Title: PF3D7_0708300 non-specific serine/threonine protein kinase in Plasmodium falciparum

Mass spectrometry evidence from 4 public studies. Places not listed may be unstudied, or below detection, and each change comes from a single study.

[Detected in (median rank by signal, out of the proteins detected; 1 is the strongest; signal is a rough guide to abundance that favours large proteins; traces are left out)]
cultured cells | no. 1200 of 3800 (2 studies, 1200 to 1300)
asexual blood stage (Plasmodium falciparum with Homo sapiens) | no. 1800 of 5900 (1 study)
stage V gametocytes | no. 1300 of 2300 (1 study)
gametocytes | no. 2700 of 4700 (1 study)